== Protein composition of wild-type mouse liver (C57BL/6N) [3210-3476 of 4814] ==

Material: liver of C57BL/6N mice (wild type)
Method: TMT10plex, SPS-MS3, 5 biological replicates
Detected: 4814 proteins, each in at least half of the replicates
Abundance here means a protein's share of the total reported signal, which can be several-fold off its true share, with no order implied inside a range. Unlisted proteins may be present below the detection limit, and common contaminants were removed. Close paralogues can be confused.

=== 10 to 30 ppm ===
Protein C19orf12 homolog (1600014C10Rik) [Q8WUR0]
Protein AATF (Aatf) [Q9JKX4]
ATP-binding cassette sub-family C member 3 (Abcc3) [B2RX12]
ATP-binding cassette sub-family C member 6 (Abcc6) [Q9R1S7]
Acyl-coenzyme A thioesterase 11 (Acot11) [Q8VHQ9]
Peroxisomal succinyl-coenzyme A thioesterase (Acot4) [Q8BWN8]
Adhesion G protein-coupled receptor F5 (Adgrf5) [G5E8Q8]
Acylglycerol kinase, mitochondrial (Agk) [Q9ESW4]
RAC-alpha serine/threonine-protein kinase (Akt1) [P31750]
AP-1 complex subunit gamma-1 (Ap1g1) [P22892]
ADP-ribosylation factor 4 (Arf4) [P61750]
Rho GTPase-activating protein 18 (Arhgap18) [Q8K0Q5]
ADP-ribosylation factor-like protein 6-interacting protein 4 (Arl6ip4) [Q9JM93]
Damage-control phosphatase ARMT1 (Armt1) [A6H630]
Arf-GAP with SH3 domain, ANK repeat and PH domain-containing protein 2 (Asap2) [Q7SIG6]
Activating signal cointegrator 1 complex subunit 1 (Ascc1) [Q9D8Z1]
ATPase family, AAA domain containing 2B (Atad2b) [E9Q166]
Autophagy-related protein 2 homolog B (Atg2b) [Q80XK6]
Ataxin-3 (Atxn3) [Q9CVD2]
BRISC and BRCA1-A complex member 1 (Babam1) [Q3UI43]
B-cell lymphoma/leukemia 10 (Bcl10) [Q9Z0H7]
Biogenesis of lysosome-related organelles complex 1 subunit 1 (Bloc1s1) [O55102]
BMP-2-inducible protein kinase (Bmp2k) [Q91Z96]
Lys-63-specific deubiquitinase BRCC36 (Brcc3) [P46737]
Complement C1q subcomponent subunit B (C1qb) [P14106]
Probable cysteine--tRNA ligase, mitochondrial (Cars2) [Q8BYM8]
Coiled-coil domain-containing protein 43 (Ccdc43) [Q9CR29]
CD2 antigen cytoplasmic tail-binding protein 2 (Cd2bp2) [Q9CWK3]
CMRF35-like molecule 9 (Cd300lg) [Q1ERP8]
CD82 antigen (Cd82) [P40237]
Cell division cycle protein 23 homolog (Cdc23) [Q8BGZ4]
Hsp90 co-chaperone Cdc37-like 1 (Cdc37l1) [Q9CZP7]
Serine/threonine-protein kinase MRCK gamma (Cdc42bpg) [Q80UW5]
Cyclin-dependent kinase 18 (Cdk18) [Q04899]
Cyclin-dependent kinase 5 (Cdk5) [P49615]
Cyclin-dependent kinase 6 (Cdk6) [Q64261]
Cell surface hyaluronidase (Cemip2) [Q5FWI3]
Centrosomal protein of 170 kDa protein B (Cep170b) [Q80U49]
Complement factor H-related 2 (Cfhr2) [Q4LDF6]
Coiled-coil-helix-coiled-coil-helix domain-containing protein 5 (Chchd5) [Q9CQP3]
Chromodomain-helicase-DNA-binding protein 2 (Chd2) [E9PZM4]
Charged multivesicular body protein 5 (Chmp5) [Q9D7S9]
Charged multivesicular body protein 7 (Chmp7) [Q8R1T1]
Cytosolic iron-sulfur assembly component 2A (Ciao2a) [Q9DCL2]
Cytosolic iron-sulfur assembly component 3 (Ciao3) [Q7TMW6]
Tetranectin (Clec3b) [P43025]
Methylosome subunit pICln (Clns1a) [Q61189]
CCR4-NOT transcription complex subunit 4 (Cnot4) [Q8BT14]
Conserved oligomeric Golgi complex subunit 2 (Cog2) [Q921L5]
Coatomer subunit zeta-2 (Copz2) [Q9JHH9]
Casein kinase I isoform delta (Csnk1d) [Q9DC28]
Cathepsin F (Ctsf) [Q9R013]
Spliceosome-associated protein CWC27 homolog (Cwc27) [Q3TKY6]
Cytochrome P450 2B10 (Cyp2b10) [P12791]
Cytochrome P450 3A16 (Cyp3a16) [Q64481]
Cytochrome P450 3A25 (Cyp3a25) [O09158]
Cytochrome P450 4A14 (Cyp4a14) [O35728]
Small ribosomal subunit protein mS29 (Dap3) [Q9ER88]
Dynactin subunit 6 (Dctn6) [Q9WUB4]
ATP-dependent RNA helicase DDX54 (Ddx54) [Q8K4L0]
DnaJ homolog subfamily C member 10 (Dnajc10) [Q9DC23]
DnaJ heat shock protein family (Hsp40) member C13 (Dnajc13) [G3X922]
DnaJ homolog subfamily C member 24 (Dnajc24) [Q91ZF0]
Dynamin-3 (Dnm3) [Q8BZ98]
Deoxyhypusine hydroxylase (Dohh) [Q99LN9]
Dystrobrevin beta (Dtnb) [O70585]
Deoxyuridine 5'-triphosphate nucleotidohydrolase (Dut) [Q9CQ43]
Probable RNA-binding protein EIF1AD (Eif1ad) [Q3THJ3]
Eukaryotic translation initiation factor 4E transporter (Eif4enif1) [Q9EST3]
Eukaryotic translation initiation factor 6 (Eif6) [O55135]
RNA polymerase II elongation factor ELL (Ell) [O08856]
Endoglin (Eng) [Q63961]
Ectonucleotide pyrophosphatase/phosphodiesterase family member 3 (Enpp3) [Q6DYE8]
Bis(5'-adenosyl)-triphosphatase enpp4 (Enpp4) [Q8BTJ4]
Epithelial splicing regulatory protein 2 (Esrp2) [Q8K0G8]
Exocyst complex component 3 (Exoc3) [Q6KAR6]
Exosome complex component RRP43 (Exosc8) [Q9D753]
Phenylalanine--tRNA ligase, mitochondrial (Fars2) [Q99M01]
Tyrosine-protein kinase Fer (Fer) [P70451]
FYVE, RhoGEF and PH domain-containing protein 4 (Fgd4) [Q91ZT5]
Dimethylaniline monooxygenase [N-oxide-forming] 4 (Fmo4) [Q8VHG0]
Formin-binding protein 1-like (Fnbp1l) [Q8K012]
Ferric-chelate reductase 1 (FRRS1) [Q8K385]
GA-binding protein alpha chain (Gabpa) [Q00422]
GRB2-associated and regulator of MAPK protein (Garem1) [Q3UFT3]
Guanylate-binding protein 5 (Gbp5) [Q8CFB4]
Growth hormone receptor (Ghr) [P16882]
Predicted gene 45808 (Gm45808) [A0A1B0GSH8]
Guanine nucleotide-binding protein G(I)/G(S)/G(O) subunit gamma-11 (Gng11) [P61953]
Guanine nucleotide-binding protein G(I)/G(S)/G(O) subunit gamma-12 (Gng12) [Q9DAS9]
Guanine nucleotide-binding protein-like 1 (Gnl1) [P36916]
Glycogen synthase kinase-3 beta (Gsk3b) [Q9WV60]
Glutathione S-transferase Mu 4 (Gstm4) [Q8R5I6]
Histone H2B type 2-E (H2bc21) [Q64524]
Histone H3.3 (H3-3a/H3-5) [P84244]
Very-long-chain (3R)-3-hydroxyacyl-CoA dehydratase 3 (Hacd3) [Q8K2C9]
Transcription factor HIVEP2 (Hivep2) [Q3UHF7]
3-keto-steroid reductase/17-beta-hydroxysteroid dehydrogenase 7 (Hsd17b7) [O88736]
Heat shock 70 kDa protein 12A (Hspa12a) [Q8K0U4]
Heat shock 70 kDa protein 14 (Hspa14) [Q99M31]
Hyccin 2 (Hycc2) [Q8C729]
Interferon-activable protein 205-A (Ifi205a) [Q8CGE8]
Immunoglobulin kappa variable 8-28 (Igkv8-28) [A0A075B5N3]
Importin-5 (Ipo5) [Q8BKC5]
Interferon regulatory factor 9 (Irf9) [Q61179]
Insulin receptor substrate 1 (Irs1) [P35569]
Integrin beta-6 (Itgb6) [Q9Z0T9]
KN motif and ankyrin repeat domain-containing protein 3 (Kank3) [Q9Z1P7]
Kinase D-interacting substrate of 220 kDa (Kidins220) [A0A1Y7VMH7]
Kinesin-like protein KIF2A (Kif2a) [P28740]
Kininogen 2 (Kng2) [Q6S9I0]
Protein KTI12 homolog (Kti12) [Q9D1R2]
Leucine carboxyl methyltransferase 1 (Lcmt1) [A2RTH5]
Low density lipoprotein receptor adapter protein 1 (Ldlrap1) [Q8C142]
Leucine-rich repeat-containing protein 25 (Lrrc25) [Q8K1T1]
E3 ubiquitin-protein ligase LRSAM1 (Lrsam1) [Q80ZI6]
Lysozyme C-2 (Lyz2) [P08905]
Macf1 [B1ARU1]
Mitogen-activated protein kinase kinase kinase 5 (Map3k5) [O35099]
Mitogen-activated protein kinase kinase kinase kinase 5 (Map4k5) [Q8BPM2]
Induced myeloid leukemia cell differentiation protein Mcl-1 homolog (Mcl1) [P97287]
Mediator of RNA polymerase II transcription subunit 15 (Med15) [Q924H2]
Max-like protein X (Mlx) [O08609]
MOB kinase activator 2 (Mob2) [Q8VI63]
M-phase phosphoprotein 6 (Mphosph6) [Q9D1Q1]
Large ribosomal subunit protein uL10m (Mrpl10) [Q3TBW2]
Large ribosomal subunit protein uL14m (Mrpl14) [Q9D1I6]
Large ribosomal subunit protein uL18m (Mrpl18) [Q9CQL5]
Large ribosomal subunit protein bL21m (Mrpl21) [Q9D1N9]
Large ribosomal subunit protein mL38 (Mrpl38) [Q8K2M0]
Mitochondrial fission regulator 1 (Mtfr1) [Q99MB2]
Multivesicular body subunit 12A (Mvb12a) [Q78HU3]
Unconventional myosin-Vb (Myo5b) [P21271]
N-acetylated-alpha-linked acidic dipeptidase 2 (Naalad2) [Q9CZR2]
NEDD8-activating enzyme E1 regulatory subunit (Nae1) [Q8VBW6]
N-acetyltransferase family 8 member 2 (Nat8f2) [Q8CHQ9]
Nibrin (Nbn) [Q9R207]
Nuclear distribution protein nudE-like 1 (Ndel1) [Q9ERR1]
Arginine-hydroxylase NDUFAF5, mitochondrial (Ndufaf5) [A2APY7]
Nectin-2 (Nectin2) [P32507]
Neudesin (Nenf) [Q9CQ45]
Sialidase-1 (Neu1) [O35657]
Transcriptional repressor NF-X1 (Nfx1) [B1AY10]
Nuclear transcription factor Y subunit gamma (Nfyc) [P70353]
NHL repeat-containing protein 3 (Nhlrc3) [Q8CCH2]
NLR family member X1 (Nlrx1) [Q3TL44]
Nicotinamide N-methyltransferase (Nnmt) [O55239]
Ribosome biogenesis protein NOP53 (Nop53) [Q8BK35]
Cytosolic Fe-S cluster assembly factor NUBP1 (Nubp1) [Q9R060]
Mitochondrial coenzyme A diphosphatase NUDT8 (Nudt8) [Q9CR24]
OCIA domain-containing protein 2 (Ociad2) [Q9D8W7]
Oxysterol-binding protein-related protein 8 (Osbpl8) [B9EJ86]
tRNA N6-adenosine threonylcarbamoyltransferase (Osgep) [Q8BWU5]
Ig kappa chain V-V region HP 123E6 (P01646)
mRNA (2'-O-methyladenosine-N(6)-)-methyltransferase (Pcif1) [P59114]
Purkinje cell protein 4-like protein 1 (Pcp4l1) [Q6W8Q3]
cGMP-dependent 3',5'-cyclic phosphodiesterase (Pde2a) [Q922S4]
[Pyruvate dehydrogenase (acetyl-transferring)] kinase isozyme 1, mitochondrial (Pdk1) [Q8BFP9]
[Pyruvate dehydrogenase [acetyl-transferring]]-phosphatase 2, mitochondrial (Pdp2) [Q504M2]
Peroxisomal biogenesis factor 3 (Pex3) [Q9QXY9]
Phosphorylase b kinase regulatory subunit alpha, liver isoform (Phka2) [Q8BWJ3]
Phosphorylase b kinase gamma catalytic chain, liver/testis isoform (Phkg2) [Q9DB30]
Phosphatidylinositol 3-kinase catalytic subunit type 3 (Pik3c3) [Q6PF93]
Peptidyl-prolyl cis-trans isomerase NIMA-interacting 1 (Pin1) [Q9QUR7]
E3 ubiquitin-protein ligase Praja-1 (Pja1) [O55176]
Procollagen-lysine,2-oxoglutarate 5-dioxygenase 1 (Plod1) [Q9R0E2]
Proteasome maturation protein (Pomp) [Q9CQT5]
Periphilin-1 (Pphln1) [Q8K2H1]
5'-AMP-activated protein kinase subunit gamma-1 (Prkag1) [O54950]
Mitochondrial ribonuclease P catalytic subunit (Prorp) [Q8JZY4]
Proline and serine-rich protein 2 (Proser2) [Q8C5R2]
Prostaglandin reductase 1 (Ptgr1) [Q91YR9]
Receptor-type tyrosine-protein phosphatase kappa (Ptprk) [P35822]
Pumilio homolog 2 (Pum2) [Q80U58]
UPF0449 protein C19orf25 homolog (Q9D7E4)
Queuosine 5'-phosphate N-glycosylase/hydrolase (QNG1) [G3X8U3]
Transcriptional regulator QRICH1 (Qrich1) [Q3UA37]
Ras-related protein Rab-5A (Rab5a) [Q9CQD1]
Geranylgeranyl transferase type-2 subunit beta (Rabggtb) [P53612]
RNA guanine-N7 methyltransferase activating subunit (Ramac) [Q9CQY2]
Ran-binding protein 10 (Ranbp10) [Q6VN19]
RNA-binding protein 5 (Rbm5) [Q91YE7]
E3 ubiquitin-protein ligase RBX1 (Rbx1) [P62878]
Retinol dehydrogenase 13 (Rdh13) [Q8CEE7]
Receptor expression-enhancing protein 6 (Reep6) [Q9JM62]
Replication factor C subunit 4 (Rfc4) [Q99J62]
E3 ubiquitin-protein ligase RNF25 (Rnf25) [Q9QZR0]
Roundabout homolog 1 (Robo1) [O89026]
Large ribosomal subunit protein uL30-like 1 (Rpl7l1) [Q9D8M4]
Ribonuclease P protein subunit p25-like protein (Rpp25l) [Q99JH1]
Regulation of nuclear pre-mRNA domain-containing protein 1A (Rprd1a) [Q8VDS4]
Serine/Arginine-related protein 53 (Rsrc1) [Q9DBU6]
Serum amyloid A-4 protein (Saa4) [P31532]
Protein SCO2 homolog, mitochondrial (Sco2) [Q8VCL2]
N-terminal kinase-like protein (Scyl1) [Q9EQC5]
Selenoprotein S (Selenos) [Q9BCZ4]
SH3 domain-binding glutamic acid-rich-like protein 2 (Sh3bgrl2) [Q8BG73]
Signal-induced proliferation-associated 1-like protein 1 (Sipa1l1) [Q8C0T5]
Superkiller complex protein 3 (Skic3) [F8VPK0]
Monocarboxylate transporter 1 (Slc16a1) [P53986]
Excitatory amino acid transporter 2 (Slc1a2) [P43006]
Mitochondrial adenyl nucleotide antiporter SLC25A23 (Slc25a23) [Q6GQS1]
Long-chain fatty acid transport protein 4 (Slc27a4) [Q91VE0]
Solute carrier organic anion transporter family member 1A1 (Slco1a1) [Q9QXZ6]
Small acidic protein (Smap) [Q9R0P4]
SWI/SNF-related matrix-associated actin-dependent regulator of chromatin subfamily B member 1 (Smarcb1) [Q9Z0H3]
Telomerase-binding protein EST1A (Smg6) [P61406]
WD40 repeat-containing protein SMU1 (Smu1) [Q3UKJ7]
Synaptosomal-associated protein 23 (Snap23) [O09044]
Sorting nexin-21 (Snx21) [Q3UR97]
Transcription factor SOX-6 (Sox6) [P40645]
Spermatogenesis-associated serine-rich protein 2 (Spats2) [Q8K1N4]
StAR-related lipid transfer protein 7, mitochondrial (Stard7) [Q8R1R3]
Signal transducer and activator of transcription 2 (Stat2) [Q9WVL2]
Signal transducer and transcription activator 6 (Stat6) [P52633]
Striatin-4 (Strn4) [P58404]
Syntaxin-binding protein 6 (Stxbp6) [Q8R3T5]
Transcription initiation factor TFIID subunit 6 (Taf6) [Q62311]
Tax1-binding protein 1 homolog (Tax1bp1) [Q3UKC1]
TBC1 domain family member 17 (Tbc1d17) [Q8BYH7]
TBC1 domain family member 5 (Tbc1d5) [Q80XQ2]
Tudor and KH domain-containing protein (Tdrkh) [Q80VL1]
Acyl-coenzyme A thioesterase THEM4 (Them4) [Q3UUI3]
Thyroid hormone-inducible hepatic protein (Thrsp) [Q62264]
tRNA (guanine(6)-N(2))-methyltransferase THUMP3 (Thumpd3) [P97770]
Mitochondrial import inner membrane translocase subunit Tim17-B (Timm17b) [Q9Z0V7]
Serine/threonine-protein kinase tousled-like 2 (Tlk2) [O55047]
Transmembrane protein 102 (Tmem102) [Q3UPR7]
Transmembrane protein 106B (Tmem106b) [Q80X71]
Thymosin beta 15b like (Tmsb15l) [Q8C0W0]
Transportin-1 (Tnpo1) [Q8BFY9]
Mitochondrial import receptor subunit TOM22 homolog (Tomm22) [Q9CPQ3]
Thiamine pyrophosphokinase 1 (Tpk1) [Q9R0M5]
TP53-regulated inhibitor of apoptosis 1 (Triap1) [Q9D8Z2]
E3 ubiquitin-protein ligase TRIM33 (Trim33) [Q99PP7]
E3 ubiquitin-protein ligase TRIM65 (Trim65) [Q8BFW4]
Thyroid receptor-interacting protein 6 (Trip6) [Q9Z1Y4]
tRNA (guanine(26)-N(2))-dimethyltransferase (Trmt1) [Q3TX08]
Tubulin--tyrosine ligase-like protein 12 (Ttll12) [Q3UDE2]
Ubiquitin-conjugating enzyme E2 J1 (Ube2j1) [Q9JJZ4]
Ubiquitin-like protein 5 (Ubl5) [Q9EPV8]
Ubiquitin-fold modifier 1 (Ufm1) [P61961]
UDP-glucuronosyltransferase 1A9 (Ugt1a9) [Q62452]
Protein unc-119 homolog B (Unc119b) [Q8C4B4]
Ubiquinol-cytochrome c reductase complex assembly factor 2 (Uqcc2) [Q9CQY6]
Probable U3 small nucleolar RNA-associated protein 11 (Utp11) [Q9CZJ1]
Protein VAC14 homolog (Vac14) [Q80WQ2]
Vesicle-associated membrane protein 7 (Vamp7) [P70280]
Vacuolar protein sorting 13D (Vps13d) [B1ART1]
Vacuolar protein sorting-associated protein 35 (Vps35) [Q9EQH3]
VPS35 endosomal protein-sorting factor-like (Vps35l) [Q8BWQ6]
Vacuolar protein sorting-associated protein 4A (Vps4a) [Q8VEJ9]
Vesicle transport through interaction with t-SNAREs homolog 1B (Vti1b) [O88384]
WD repeat-containing protein 26 (Wdr26) [Q8C6G8]
pre-mRNA 3' end processing protein WDR33 (Wdr33) [Q8K4P0]
WD repeat-containing protein 37 (Wdr37) [Q8CBE3]
WD repeat-containing protein 43 (Wdr43) [Q6ZQL4]
WD repeat-containing protein 53 (Wdr53) [Q9DB94]
Synaptobrevin homolog YKT6 (Ykt6) [Q9CQW1]
Threonylcarbamoyl-AMP synthase (Yrdc) [Q3U5F4]
YTH domain-containing family protein 2 (Ythdf2) [Q91YT7]
Zinc finger and BTB domain-containing protein 20 (Zbtb20) [Q8K0L9]
Zinc finger and BTB domain-containing protein 7A (Zbtb7a) [O88939]
Zinc finger protein 292 (Zfp292) [Q9Z2U2]
mRNA decay activator protein ZFP36L1 (Zfp36l1) [P23950]
Zinc finger FYVE domain-containing protein 21 (Zfyve21) [Q8VCM3]
Zinc finger protein 148 (Znf148) [Q61624]